rplA (Large ribosomal subunit protein uL1) in Pseudomonas aeruginosa [Q9HWC6]

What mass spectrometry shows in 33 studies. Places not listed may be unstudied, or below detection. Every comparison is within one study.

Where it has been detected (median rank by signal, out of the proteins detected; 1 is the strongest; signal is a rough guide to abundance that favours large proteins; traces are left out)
intracellular in epithelial cells (Pseudomonas aeruginosa with Homo sapiens)  #14 of 4200 (1 study)
cultured cells (Pseudomonas aeruginosa with Pseudomonas phage WCHPA-P1)  #19 of 3400 (1 study)
cultured cells (Pseudomonas aeruginosa with Pseudomonas phage phiKZ)  #26 of 3000 (2 studies, 7 to 46)
cultured cells  #34 of 2400 (23 studies, middle half 17 to 62)
pellicle biofilm  #1000 of 1800 (1 study)

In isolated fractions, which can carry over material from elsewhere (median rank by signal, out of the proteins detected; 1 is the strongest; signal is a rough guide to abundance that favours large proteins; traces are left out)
cultured cells, membranes  #13 of 3600 (1 study)
cultured cells, soluble fraction  #37 of 2200 (1 study)
cultured cells, extracellular vesicles  #34 of 1500 (2 studies, 6 to 62)
cultured cells, cell surface  #42 of 930 (1 study)
cultured cells, polyphosphate granule-enriched pellet  #57 of 720 (1 study)
cultured cells, culture medium  #68 of 520 (2 studies, 22 to 110)

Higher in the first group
oxaborole-resistant mutant 10 vs wild type [Pseudomonas aeruginosa cultured in LB medium to early stationary phase]: 1.9-fold (n=4)
oxaborole-resistant mutant 11 vs wild type [Pseudomonas aeruginosa cultured in LB medium to early stationary phase]: 2.2-fold (n=4)
nutrient-replete growth vs 48 h nitrogen starvation [Pseudomonas aeruginosa UCBPP-PA14 cells in MOPS minimal medium]: 4.6-fold (n=4)

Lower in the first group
6 h vs 1 h of growth [Pseudomonas aeruginosa PA14 liquid cultures]: 2.9-fold (n=4)
10 h vs 1 h of growth [Pseudomonas aeruginosa PA14 liquid cultures]: 3-fold (n=4)